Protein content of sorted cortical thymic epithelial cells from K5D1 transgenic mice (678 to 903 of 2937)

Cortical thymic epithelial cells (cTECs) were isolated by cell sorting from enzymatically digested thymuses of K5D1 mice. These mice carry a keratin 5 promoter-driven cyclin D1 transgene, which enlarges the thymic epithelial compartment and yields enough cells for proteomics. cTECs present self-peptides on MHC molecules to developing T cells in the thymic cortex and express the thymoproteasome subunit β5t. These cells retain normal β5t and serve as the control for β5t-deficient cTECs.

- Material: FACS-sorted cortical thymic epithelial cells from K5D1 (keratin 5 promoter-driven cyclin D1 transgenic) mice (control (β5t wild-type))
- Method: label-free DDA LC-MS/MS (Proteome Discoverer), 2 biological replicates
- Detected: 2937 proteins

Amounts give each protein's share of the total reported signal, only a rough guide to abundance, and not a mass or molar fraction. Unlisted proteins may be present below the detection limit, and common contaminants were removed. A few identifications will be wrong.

- Rbm39 [Q8VH51]; 190 ppm
- Ugp2 [Q91ZJ5]; 190 ppm
- Hars1 [Q61035]; 190 ppm
- Gys1 [Q9Z1E4]; 190 ppm
- Rab10 [P61027]; 190 ppm
- Map2k1 [P31938]; 180 ppm
- Top1 [Q04750]; 180 ppm
- Asph [Q8BSY0]; 180 ppm
- Mcm2 [P97310]; 180 ppm
- Rras [P10833]; 180 ppm
- Hpgd [Q8VCC1]; 180 ppm
- Rbbp7 [Q60973]; 180 ppm
- Farsb [Q9WUA2]; 180 ppm
- Dlg1 [Q811D0]; 180 ppm
- Gtf2i [Q9ESZ8]; 180 ppm
- Agpat3 [Q9D517]; 180 ppm
- Ssrp1 [Q08943]; 180 ppm
- Capza1 [P47753]; 180 ppm
- Dlst [Q9D2G2]; 180 ppm
- Vamp8 [O70404]; 180 ppm
- Rab1b [Q9D1G1]; 180 ppm
- Ahcyl1 [Q80SW1]; 180 ppm
- Pspc1 [Q8R326]; 180 ppm
- Puf60 [Q3UEB3]; 180 ppm
- Lims1 [Q99JW4]; 180 ppm
- Rpl22 [P67984]; 180 ppm
- Dctn1 [O08788]; 170 ppm
- Myof [Q69ZN7]; 170 ppm
- Ifi204 [P0DOV2]; 170 ppm
- Hdlbp [Q8VDJ3]; 170 ppm
- Alox15 [P39654]; 170 ppm
- Clic5 [Q8BXK9]; 170 ppm
- Hexb [P20060]; 170 ppm
- Copg1 [Q9QZE5]; 170 ppm
- Bpnt1 [Q9Z0S1]; 170 ppm
- Pepd [Q11136]; 170 ppm
- Gspt1 [Q8R050]; 170 ppm
- Ranbp2 [Q9ERU9]; 170 ppm
- Hprt1 [P00493]; 170 ppm
- Gpd1l [Q3ULJ0]; 170 ppm
- Itga3 [Q62470]; 170 ppm
- Csnk2a1 [Q60737]; 170 ppm
- Prep [Q9QUR6]; 170 ppm
- Arl6ip5 [Q8R5J9]; 170 ppm
- Gbp2 [Q9Z0E6]; 170 ppm
- Safb [D3YXK2]; 170 ppm
- Cyfip1 [Q7TMB8]; 170 ppm
- Psmd14 [O35593]; 170 ppm
- U2af2 [P26369]; 170 ppm
- Snx1 [Q9WV80]; 170 ppm
- Lrrc59 [Q922Q8]; 170 ppm
- Lifr [P42703]; 170 ppm
- Mtco2 [P00405]; 170 ppm
- Rab6a [P35279]; 170 ppm
- Gnaq [P21279]; 160 ppm
- Ilf2 [Q9CXY6]; 160 ppm
- Naca [P70670]; 160 ppm
- Ccnd1 [P25322]; 160 ppm
- Flot1 [O08917]; 160 ppm
- Snx6 [Q6P8X1]; 160 ppm
- Prkcsh [O08795]; 160 ppm
- Tgtp1 [Q62293]; 160 ppm
- Mat2a [Q3THS6]; 160 ppm
- Lpp [Q8BFW7]; 160 ppm
- Gart [Q64737]; 160 ppm
- Cdc37 [Q61081]; 160 ppm
- Twf1 [Q91YR1]; 160 ppm
- Dhrs1 [Q99L04]; 160 ppm
- Stt3a [P46978]; 160 ppm
- Mybbp1a [Q7TPV4]; 160 ppm
- Cat [P24270]; 160 ppm
- Eif3d [O70194]; 160 ppm
- Ap1g1 [P22892]; 160 ppm
- Ptgr3 [Q8BGC4]; 160 ppm
- Pdlim5 [Q8CI51]; 160 ppm
- Pebp1 [P70296]; 160 ppm
- Qars1 [Q8BML9]; 160 ppm
- Ugdh [O70475]; 160 ppm
- Arhgap1 [Q5FWK3]; 160 ppm
- Cyrib [Q921M7]; 160 ppm
- Iars2 [Q8BIJ6]; 160 ppm
- Glg1 [Q61543]; 160 ppm
- Smu1 [Q3UKJ7]; 160 ppm
- Upf1 [Q9EPU0]; 160 ppm
- Lman1 [Q9D0F3]; 160 ppm
- Tgm2 [P21981]; 160 ppm
- Psmb9 [O35522]; 160 ppm
- Prdx3 [P20108]; 160 ppm
- Ablim1 [Q8K4G5]; 160 ppm
- Lamb1 [P02469]; 150 ppm
- Myl6 [Q60605]; 150 ppm
- Papss1 [Q60967]; 150 ppm
- Abtb3 [Q6GQW0]; 150 ppm
- Otub1 [Q7TQI3]; 150 ppm
- Ak2 [Q9WTP6]; 150 ppm
- Dnm1l [Q8K1M6]; 150 ppm
- Luc7l2 [Q7TNC4]; 150 ppm
- Raly [Q64012]; 150 ppm
- Ppt1 [O88531]; 150 ppm
- Kank2 [Q8BX02]; 150 ppm
- Myef2 [Q8C854]; 150 ppm
- Lrpprc [Q6PB66]; 150 ppm
- Idh3g [P70404]; 150 ppm
- Tmed2 [Q9R0Q3]; 150 ppm
- Ppp2r2a [Q6P1F6]; 150 ppm
- Pdcd4 [Q61823]; 150 ppm
- F5 [O88783]; 150 ppm
- Srrt [Q99MR6]; 150 ppm
- Por [P37040]; 150 ppm
- Txnrd3 [Q99MD6]; 150 ppm
- Pdhb [Q9D051]; 150 ppm
- Srrm2 [Q8BTI8]; 140 ppm
- Cotl1 [Q9CQI6]; 140 ppm
- Enah [Q03173]; 140 ppm
- Hebp1 [Q9R257]; 140 ppm
- Sub1 [P11031]; 140 ppm
- Txnrd1 [Q9JMH6]; 140 ppm
- Ndufa9 [Q9DC69]; 140 ppm
- Nars1 [Q8BP47]; 140 ppm
- Pitpnb [P53811]; 140 ppm
- Pltp [P55065]; 140 ppm
- Zmpste24 [Q80W54]; 140 ppm
- Strap [Q9Z1Z2]; 140 ppm
- Khdrbs1 [Q60749]; 140 ppm
- Ftl1 [P29391]; 140 ppm
- Etf1 [Q8BWY3]; 140 ppm
- Pycard [Q9EPB4]; 140 ppm
- Gna13 [P27601]; 140 ppm
- Abhd12 [Q99LR1]; 140 ppm
- Dek [Q7TNV0]; 140 ppm
- Gstt3 [Q99L20]; 140 ppm
- Scarb2 [O35114]; 140 ppm
- Thop1 [Q8C1A5]; 140 ppm
- Pcyox1 [Q9CQF9]; 140 ppm
- Bclaf1 [Q8K019]; 140 ppm
- Sf3a3 [Q9D554]; 140 ppm
- Tsc22d4 [Q9EQN3]; 140 ppm
- Ybx1 [P62960]; 140 ppm
- Aldh7a1 [Q9DBF1]; 140 ppm
- Ndufa13 [Q9ERS2]; 140 ppm
- Samhd1 [Q60710]; 140 ppm
- Sec22b [O08547]; 140 ppm
- Skt [A2AQ25]; 140 ppm
- Tpt1 [P63028]; 140 ppm
- Tmem43 [Q9DBS1]; 140 ppm
- Anxa11 [P97384]; 140 ppm
- Dnaja1 [P63037]; 140 ppm
- Fth1 [P09528]; 130 ppm
- Ddx21 [Q9JIK5]; 130 ppm
- Psmd5 [Q8BJY1]; 130 ppm
- Hnrnpab [Q99020]; 130 ppm
- Eci1 [P42125]; 130 ppm
- Endod1 [Q8C522]; 130 ppm
- Pak2 [Q8CIN4]; 130 ppm
- Rai14 [Q9EP71]; 130 ppm
- Vps26a [P40336]; 130 ppm
- Mtch2 [Q791V5]; 130 ppm
- Ap2a2 [P17427]; 130 ppm
- Stk26 [Q99JT2]; 130 ppm
- Prps1 [Q9D7G0]; 130 ppm
- Dhx29 [Q6PGC1]; 130 ppm
- Hnrnph2 [P70333]; 130 ppm
- Rpl27a [P14115]; 130 ppm
- Rsu1 [Q01730]; 130 ppm
- Cpsf6 [Q6NVF9]; 130 ppm
- Nudt21 [Q9CQF3]; 130 ppm
- Atp5f1d [Q9D3D9]; 130 ppm
- Tnc [Q80YX1]; 130 ppm
- H2-Eb1 [P04230]; 130 ppm
- Ap2a1 [P17426]; 130 ppm
- Myo1b [P46735]; 130 ppm
- Abat [P61922]; 130 ppm
- Grhpr [Q91Z53]; 130 ppm
- Myo6 [Q64331]; 130 ppm
- Tmod3 [Q9JHJ0]; 130 ppm
- Get3 [O54984]; 130 ppm
- Farsa [Q8C0C7]; 130 ppm
- Ndufa10 [Q99LC3]; 130 ppm
- Arf4 [P61750]; 130 ppm
- Psap [Q61207]; 130 ppm
- Rps12 [P63323]; 130 ppm
- Dbnl [Q62418]; 130 ppm
- Smarca4 [Q3TKT4]; 130 ppm
- Nsf [P46460]; 130 ppm
- Rplp2 [P99027]; 130 ppm
- Mccc1 [Q99MR8]; 130 ppm
- Snrpd3 [P62320]; 130 ppm
- Hsdl2 [Q2TPA8]; 130 ppm
- Snrnp40 [Q6PE01]; 130 ppm
- Xpo1 [Q6P5F9]; 130 ppm
- Cops4 [O88544]; 130 ppm
- Acot1 [O55137]; 130 ppm
- Gmps [Q3THK7]; 130 ppm
- Atp5mg [Q9CPQ8]; 130 ppm
- Epb41l2 [O70318]; 130 ppm
- Ap1b1 [O35643]; 120 ppm
- Gstm1 [P10649]; 120 ppm
- Snu13 [Q9D0T1]; 120 ppm
- Cope [O89079]; 120 ppm
- Gars1 [Q9CZD3]; 120 ppm
- Pml [Q60953]; 120 ppm
- Ube2d3 [P61079]; 120 ppm
- Arf6 [P62331]; 120 ppm
- Samm50 [Q8BGH2]; 120 ppm
- Dhrs4 [Q99LB2]; 120 ppm
- Dkc1 [Q9ESX5]; 120 ppm
- Qdpr [Q8BVI4]; 120 ppm
- Iigp1 [Q9QZ85]; 120 ppm
- Ide [Q9JHR7]; 120 ppm
- Top2a [Q01320]; 120 ppm
- Eif2s2 [Q99L45]; 120 ppm
- Srsf5 [O35326]; 120 ppm
- Akr7a2 [Q8CG76]; 120 ppm
- Egfr [Q01279]; 120 ppm
- Actl6a [Q9Z2N8]; 120 ppm
- Ctps1 [P70698]; 120 ppm
- Map1s [Q8C052]; 120 ppm
- Cse1l [Q9ERK4]; 120 ppm
- Copg2 [Q9QXK3]; 120 ppm
- Gnai3 [Q9DC51]; 120 ppm
- Hibch [Q8QZS1]; 120 ppm
- U2af1 [Q9D883]; 120 ppm
- Mecp2 [Q9Z2D6]; 120 ppm
- Itih2 [Q61703]; 120 ppm
- Bcat2 [O35855]; 120 ppm
- Fam83h [Q148V8]; 120 ppm